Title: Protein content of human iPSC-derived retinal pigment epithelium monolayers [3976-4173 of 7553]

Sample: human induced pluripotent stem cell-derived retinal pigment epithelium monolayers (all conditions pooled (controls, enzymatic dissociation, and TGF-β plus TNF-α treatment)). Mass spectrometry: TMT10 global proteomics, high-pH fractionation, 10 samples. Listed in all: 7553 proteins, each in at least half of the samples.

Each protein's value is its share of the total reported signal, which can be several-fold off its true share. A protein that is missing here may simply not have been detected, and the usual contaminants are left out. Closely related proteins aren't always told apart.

- RABGGTB Geranylgeranyl transferase type-2 subunit beta [P53611]; 42 ppm
- XPNPEP3 Xaa-Pro aminopeptidase 3 [Q9NQH7]; 42 ppm
- LRSAM1 E3 ubiquitin-protein ligase LRSAM1 [Q6UWE0]; 42 ppm
- TIMMDC1 Complex I assembly factor TIMMDC1, mitochondrial [Q9NPL8]; 42 ppm
- PPP4C Serine/threonine-protein phosphatase 4 catalytic subunit [P60510]; 42 ppm
- IMPACT Protein IMPACT [Q9P2X3]; 42 ppm
- ENDOD1 Endonuclease domain-containing 1 protein [O94919]; 42 ppm
- BRCC3 Lys-63-specific deubiquitinase BRCC36 [P46736]; 42 ppm
- PRMT6 Protein arginine N-methyltransferase 6 [Q96LA8]; 42 ppm
- FBXO3 F-box only protein 3 [Q9UK99]; 42 ppm
- METTL13 eEF1A lysine and N-terminal methyltransferase [Q8N6R0]; 41 ppm
- CLTRN Collectrin [Q9HBJ8]; 41 ppm
- SMG8 Nonsense-mediated mRNA decay factor SMG8 [Q8ND04]; 41 ppm
- IGBP1 Immunoglobulin-binding protein 1 [P78318]; 41 ppm
- CHMP7 Charged multivesicular body protein 7 [Q8WUX9]; 41 ppm
- USP42 Ubiquitin carboxyl-terminal hydrolase 42 [Q9H9J4]; 41 ppm
- YEATS4 YEATS domain-containing protein 4 [O95619]; 41 ppm
- SDE2 Splicing regulator SDE2 [Q6IQ49]; 41 ppm
- CEBPB CCAAT/enhancer-binding protein beta [P17676]; 41 ppm
- SPG7 Mitochondrial inner membrane m-AAA protease component paraplegin [Q9UQ90]; 41 ppm
- LPCAT3 Lysophospholipid acyltransferase 5 [Q6P1A2]; 41 ppm
- FOXK2 Forkhead box protein K2 [Q01167]; 41 ppm
- SEMA4B Semaphorin-4B [Q9NPR2]; 41 ppm
- ELMOD2 ELMO domain-containing protein 2 [Q8IZ81]; 41 ppm
- NSD3 Histone-lysine N-methyltransferase NSD3 [Q9BZ95]; 41 ppm
- ATP7A Copper-transporting ATPase 1 [Q04656]; 41 ppm
- NDE1 Nuclear distribution protein nudE homolog 1 [Q9NXR1]; 41 ppm
- TUBG1/TUBG2 Tubulin gamma-1 chain [P23258]; 41 ppm
- RMC1 Regulator of MON1-CCZ1 complex [Q96DM3]; 41 ppm
- ZFYVE1 Zinc finger FYVE domain-containing protein 1 [Q9HBF4]; 41 ppm
- RPE Ribulose-phosphate 3-epimerase [Q96AT9]; 41 ppm
- UBQLN4 Ubiquilin-4 [Q9NRR5]; 41 ppm
- CTIF CBP80/20-dependent translation initiation factor [O43310]; 41 ppm
- GNGT1 Guanine nucleotide-binding protein G(T) subunit gamma-T1 [P63211]; 41 ppm
- PRCC Proline-rich protein PRCC [Q92733]; 41 ppm
- ZNF316 Zinc finger protein 316 [A6NFI3]; 41 ppm
- BCAT1 Branched-chain-amino-acid aminotransferase, cytosolic [P54687]; 41 ppm
- RPS6KA1 Ribosomal protein S6 kinase alpha-1 [Q15418]; 41 ppm
- DST Dystonin [Q03001]; 41 ppm
- COL26A1 Collagen alpha-1(XXVI) chain [Q96A83]; 41 ppm
- HPS3 BLOC-2 complex member HPS3 [Q969F9]; 41 ppm
- PPP6R2 Serine/threonine-protein phosphatase 6 regulatory subunit 2 [O75170]; 41 ppm
- BPNT2 Golgi-resident adenosine 3',5'-bisphosphate 3'-phosphatase [Q9NX62]; 41 ppm
- FDFT1 Squalene synthase [P37268]; 41 ppm
- GDE1 Glycerophosphodiester phosphodiesterase 1 [Q9NZC3]; 41 ppm
- RBL2 Retinoblastoma-like protein 2 [Q08999]; 41 ppm
- LEMD3 Inner nuclear membrane protein Man1 [Q9Y2U8]; 41 ppm
- COG6 Conserved oligomeric Golgi complex subunit 6 [Q9Y2V7]; 41 ppm
- MYL1 Myosin light chain 1/3, skeletal muscle isoform [P05976]; 41 ppm
- RAB30 Ras-related protein Rab-30 [Q15771]; 41 ppm
- NKAP NF-kappa-B-activating protein [Q8N5F7]; 41 ppm
- IFI30 Gamma-interferon-inducible lysosomal thiol reductase [P13284]; 41 ppm
- CUTC Copper homeostasis protein cutC homolog [Q9NTM9]; 41 ppm
- EPS8 Epidermal growth factor receptor kinase substrate 8 [Q12929]; 41 ppm
- PTPN9 Tyrosine-protein phosphatase non-receptor type 9 [P43378]; 41 ppm
- DUT Deoxyuridine 5'-triphosphate nucleotidohydrolase, mitochondrial [P33316]; 40 ppm
- PIP4P1 Type 1 phosphatidylinositol 4,5-bisphosphate 4-phosphatase [Q86T03]; 40 ppm
- ARFIP2 Arfaptin-2 [P53365]; 40 ppm
- GSTT2B/GSTT2 Glutathione S-transferase theta-2B [P0CG30]; 40 ppm
- FOXO3 Forkhead box protein O3 [O43524]; 40 ppm
- BUD13 BUD13 homolog [Q9BRD0]; 40 ppm
- NEK1 Serine/threonine-protein kinase Nek1 [Q96PY6]; 40 ppm
- NMNAT1 Nicotinamide/nicotinic acid mononucleotide adenylyltransferase 1 [Q9HAN9]; 40 ppm
- SYT17 Synaptotagmin-17 [Q9BSW7]; 40 ppm
- CREG1 Protein CREG1 [O75629]; 40 ppm
- SVIL Supervillin [O95425]; 40 ppm
- GPKOW G-patch domain and KOW motifs-containing protein [Q92917]; 40 ppm
- PSPH Phosphoserine phosphatase [P78330]; 40 ppm
- CRTC1 CREB-regulated transcription coactivator 1 [Q6UUV9]; 40 ppm
- ABHD11 sn-1-specific diacylglycerol lipase ABHD11 [Q8NFV4]; 40 ppm
- TTC27 Tetratricopeptide repeat protein 27 [Q6P3X3]; 40 ppm
- LTN1 E3 ubiquitin-protein ligase listerin [O94822]; 40 ppm
- WDR36 WD repeat-containing protein 36 [Q8NI36]; 40 ppm
- KIF26B Kinesin-like protein KIF26B [Q2KJY2]; 40 ppm
- NKRF NF-kappa-B-repressing factor [O15226]; 40 ppm
- M6PR Cation-dependent mannose-6-phosphate receptor [P20645]; 40 ppm
- KAT8 Histone acetyltransferase KAT8 [Q9H7Z6]; 40 ppm
- TP53I3 Quinone oxidoreductase PIG3 [Q53FA7]; 40 ppm
- TMEM132A Transmembrane protein 132A [Q24JP5]; 40 ppm
- CCDC43 Coiled-coil domain-containing protein 43 [Q96MW1]; 40 ppm
- FYTTD1 UAP56-interacting factor [Q96QD9]; 40 ppm
- BCKDK Branched-chain alpha-ketoacid dehydrogenase kinase [O14874]; 40 ppm
- SMARCA1 SWI/SNF-related matrix-associated actin-dependent regulator of chromatin subfamily A member 1 [P28370]; 40 ppm
- SIDT2 SID1 transmembrane family member 2 [Q8NBJ9]; 40 ppm
- GNAI3 Guanine nucleotide-binding protein G(i) subunit alpha-3 [P08754]; 40 ppm
- PUM3 Pumilio homolog 3 [Q15397]; 40 ppm
- IFT88 Intraflagellar transport protein 88 homolog [Q13099]; 40 ppm
- SPTA1 Spectrin alpha chain, erythrocytic 1 [P02549]; 40 ppm
- UPF2 Regulator of nonsense transcripts 2 [Q9HAU5]; 40 ppm
- PTDSS1 Phosphatidylserine synthase 1 [P48651]; 40 ppm
- TEX264 Testis-expressed protein 264 [Q9Y6I9]; 40 ppm
- PRKAA2 5'-AMP-activated protein kinase catalytic subunit alpha-2 [P54646]; 40 ppm
- DCAF5 DDB1- and CUL4-associated factor 5 [Q96JK2]; 40 ppm
- SF3B4 Splicing factor 3B subunit 4 [Q15427]; 40 ppm
- VPS25 Vacuolar protein-sorting-associated protein 25 [Q9BRG1]; 40 ppm
- TMEM63B Mechanosensitive cation channel TMEM63B [Q5T3F8]; 40 ppm
- CDKN1C Cyclin-dependent kinase inhibitor 1C [P49918]; 40 ppm
- CRYAA Alpha-crystallin A chain [P02489]; 40 ppm
- VASP Vasodilator-stimulated phosphoprotein [P50552]; 40 ppm
- PFDN4 Prefoldin subunit 4 [Q9NQP4]; 40 ppm
- HEATR5A HEAT repeat-containing protein 5A [Q86XA9]; 40 ppm
- PGGT1B Geranylgeranyl transferase type-1 subunit beta [P53609]; 40 ppm
- NDUFB3 NADH dehydrogenase [ubiquinone] 1 beta subcomplex subunit 3 [O43676]; 40 ppm
- RAB23 Ras-related protein Rab-23 [Q9ULC3]; 40 ppm
- BCL7C B-cell CLL/lymphoma 7 protein family member C [Q8WUZ0]; 40 ppm
- TCEAL4 Transcription elongation factor A protein-like 4 [Q96EI5]; 39 ppm
- DHCR24 Delta(24)-sterol reductase [Q15392]; 39 ppm
- MGMT Methylated-DNA--protein-cysteine methyltransferase [P16455]; 39 ppm
- ANAPC7 Anaphase-promoting complex subunit 7 [Q9UJX3]; 39 ppm
- SMC4 Structural maintenance of chromosomes protein 4 [Q9NTJ3]; 39 ppm
- KIF21B Kinesin-like protein KIF21B [O75037]; 39 ppm
- PPARD Peroxisome proliferator-activated receptor delta [Q03181]; 39 ppm
- MED15 Mediator of RNA polymerase II transcription subunit 15 [Q96RN5]; 39 ppm
- H3C15/H3C1/H3-4 Histone H3.2 [Q71DI3]; 39 ppm
- TPRG1L Tumor protein p63-regulated gene 1-like protein [Q5T0D9]; 39 ppm
- NAF1 H/ACA ribonucleoprotein complex non-core subunit NAF1 [Q96HR8]; 39 ppm
- MYO5B Unconventional myosin-Vb [Q9ULV0]; 39 ppm
- PREB Guanine nucleotide-exchange factor SEC12 [Q9HCU5]; 39 ppm
- POMP Proteasome maturation protein [Q9Y244]; 39 ppm
- KRT7 Keratin, type II cytoskeletal 7 [P08729]; 39 ppm
- BRD7 Bromodomain-containing protein 7 [Q9NPI1]; 39 ppm
- MCUR1 Mitochondrial calcium uniporter regulator 1 [Q96AQ8]; 39 ppm
- MIEF1 Mitochondrial dynamics protein MIEF1 [Q9NQG6]; 39 ppm
- SETD1B Histone-lysine N-methyltransferase SETD1B [Q9UPS6]; 39 ppm
- MIER1 Mesoderm induction early response protein 1 [Q8N108]; 39 ppm
- CRBN Protein cereblon [Q96SW2]; 39 ppm
- Q6ZSR9 Uncharacterized protein FLJ45252; 39 ppm
- BORCS6 BLOC-1-related complex subunit 6 [Q96GS4]; 39 ppm
- HPS4 BLOC-3 complex member HPS4 [Q9NQG7]; 39 ppm
- TSC22D3 TSC22 domain family protein 3 [Q99576]; 39 ppm
- OSBPL10 Oxysterol-binding protein-related protein 10 [Q9BXB5]; 39 ppm
- POLR2G DNA-directed RNA polymerase II subunit RPB7 [P62487]; 39 ppm
- PPP2R5E Serine/threonine-protein phosphatase 2A 56 kDa regulatory subunit epsilon isoform [Q16537]; 39 ppm
- AACS Acetoacetyl-CoA synthetase [Q86V21]; 39 ppm
- ARHGAP39 Rho GTPase-activating protein 39 [Q9C0H5]; 39 ppm
- ZBTB20 Zinc finger and BTB domain-containing protein 20 [Q9HC78]; 39 ppm
- GMPPA Mannose-1-phosphate guanylyltransferase regulatory subunit alpha [Q96IJ6]; 39 ppm
- FAM3C Protein FAM3C [Q92520]; 39 ppm
- NDUFAF1 Complex I intermediate-associated protein 30, mitochondrial [Q9Y375]; 39 ppm
- NAP1L5 Nucleosome assembly protein 1-like 5 [Q96NT1]; 39 ppm
- NUDCD2 NudC domain-containing protein 2 [Q8WVJ2]; 39 ppm
- ITPA Inosine triphosphate pyrophosphatase [Q9BY32]; 39 ppm
- CDK6 Cyclin-dependent kinase 6 [Q00534]; 39 ppm
- BRAP BRCA1-associated protein [Q7Z569]; 39 ppm
- EPB41L5 Band 4.1-like protein 5 [Q9HCM4]; 39 ppm
- MEIS1 Homeobox protein Meis1 [O00470]; 39 ppm
- RBPMS RNA-binding protein with multiple splicing [Q93062]; 39 ppm
- SULF1 Extracellular sulfatase Sulf-1 [Q8IWU6]; 39 ppm
- CNNM3 Metal transporter CNNM3 [Q8NE01]; 39 ppm
- NECAP2 Adaptin ear-binding coat-associated protein 2 [Q9NVZ3]; 39 ppm
- ITM2B Integral membrane protein 2B [Q9Y287]; 38 ppm
- MGARP Protein MGARP [Q8TDB4]; 38 ppm
- DEPDC5 GATOR1 complex protein DEPDC5 [O75140]; 38 ppm
- UBAC1 Ubiquitin-associated domain-containing protein 1 [Q9BSL1]; 38 ppm
- FKBP14 Peptidyl-prolyl cis-trans isomerase FKBP14 [Q9NWM8]; 38 ppm
- BOLA3 BolA-like protein 3 [Q53S33]; 38 ppm
- DICER1 Endoribonuclease Dicer [Q9UPY3]; 38 ppm
- NOPCHAP1 NOP protein chaperone 1 [Q8N5I9]; 38 ppm
- RIPK2 Receptor-interacting serine/threonine-protein kinase 2 [O43353]; 38 ppm
- ACSS3 Acyl-CoA synthetase short-chain family member 3, mitochondrial [Q9H6R3]; 38 ppm
- TANGO2 Transport and Golgi organization protein 2 homolog [Q6ICL3]; 38 ppm
- SOWAHC Ankyrin repeat domain-containing protein SOWAHC [Q53LP3]; 38 ppm
- SLC35F6 Solute carrier family 35 member F6 [Q8N357]; 38 ppm
- RPS6KA5 Ribosomal protein S6 kinase alpha-5 [O75582]; 38 ppm
- LGALS3 Galectin-3 [P17931]; 38 ppm
- HDHD5 Haloacid dehalogenase-like hydrolase domain-containing 5 [Q9BXW7]; 38 ppm
- ZNF207 BUB3-interacting and GLEBS motif-containing protein ZNF207 [O43670]; 38 ppm
- MMAB Corrinoid adenosyltransferase MMAB [Q96EY8]; 38 ppm
- NMD3 60S ribosomal export protein NMD3 [Q96D46]; 38 ppm
- KMT2A Histone-lysine N-methyltransferase 2A [Q03164]; 38 ppm
- CCDC25 Coiled-coil domain-containing protein 25 [Q86WR0]; 38 ppm
- MRPS18A Large ribosomal subunit protein mL66 [Q9NVS2]; 38 ppm
- PAM16 Mitochondrial import inner membrane translocase subunit TIM16 [Q9Y3D7]; 38 ppm
- GRAMD4 GRAM domain-containing protein 4 [Q6IC98]; 38 ppm
- NECAP1 Adaptin ear-binding coat-associated protein 1 [Q8NC96]; 38 ppm
- CDC42EP1 Cdc42 effector protein 1 [Q00587]; 38 ppm
- BDH1 D-beta-hydroxybutyrate dehydrogenase, mitochondrial [Q02338]; 38 ppm
- WDR75 WD repeat-containing protein 75 [Q8IWA0]; 38 ppm
- TIMP1 Metalloproteinase inhibitor 1 [P01033]; 38 ppm
- FARS2 Phenylalanine--tRNA ligase, mitochondrial [O95363]; 38 ppm
- RNF2 E3 ubiquitin-protein ligase RING2 [Q99496]; 38 ppm
- SARDH Sarcosine dehydrogenase, mitochondrial [Q9UL12]; 38 ppm
- PIGT GPI-anchor transamidase component PIGT [Q969N2]; 38 ppm
- RFK Riboflavin kinase [Q969G6]; 38 ppm
- ZKSCAN1 Zinc finger protein with KRAB and SCAN domains 1 [P17029]; 38 ppm
- TLK1 Serine/threonine-protein kinase tousled-like 1 [Q9UKI8]; 38 ppm
- TM7SF2 Delta(14)-sterol reductase TM7SF2 [O76062]; 38 ppm
- ZNF217 Zinc finger protein 217 [O75362]; 38 ppm
- THOC1 THO complex subunit 1 [Q96FV9]; 38 ppm
- NFATC4 Nuclear factor of activated T-cells, cytoplasmic 4 [Q14934]; 38 ppm
- HSCB Iron-sulfur cluster co-chaperone protein HscB [Q8IWL3]; 38 ppm
- ZNF652 Zinc finger protein 652 [Q9Y2D9]; 38 ppm
- SBF2 Myotubularin-related protein 13 [Q86WG5]; 38 ppm
- PLPP6 Polyisoprenoid diphosphate/phosphate phosphohydrolase PLPP6 [Q8IY26]; 37 ppm
- MRPL44 Large ribosomal subunit protein mL44 [Q9H9J2]; 37 ppm
- HS2ST1 Heparan sulfate 2-O-sulfotransferase 1 [Q7LGA3]; 37 ppm
- RBFOX2/RBFOX1/RBFOX3 RNA binding protein fox-1 homolog 2 [O43251]; 37 ppm
- URI1 Unconventional prefoldin RPB5 interactor 1 [O94763]; 37 ppm